== NCU04003 (ERP1 protein), Neurospora crassa [Q1K620] ==

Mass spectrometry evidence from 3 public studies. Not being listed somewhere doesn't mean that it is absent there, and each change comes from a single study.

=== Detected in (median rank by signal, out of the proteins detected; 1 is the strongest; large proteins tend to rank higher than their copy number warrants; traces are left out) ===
* mycelium — no. 1500 of 3600 (1 study)
* conidia — no. 1600 of 3600 (1 study)
* cultured cells — no. 1600 of 3200 (2 studies, 1400 to 1700)